## At3g25700 (At3g25700), Arabidopsis thaliana [Q9LI73]

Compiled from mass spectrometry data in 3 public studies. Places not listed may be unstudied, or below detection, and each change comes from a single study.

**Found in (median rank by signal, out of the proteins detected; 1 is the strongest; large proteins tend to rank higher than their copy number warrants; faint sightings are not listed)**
  seed  no. 4200 of 7800 (1 study)
  whole plant  no. 6600 of 10000 (1 study)

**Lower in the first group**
  var1-1 mutant vs wild type, under cold stress at 12 °C, in whole Arabidopsis thaliana plants: 2.1x (n=3)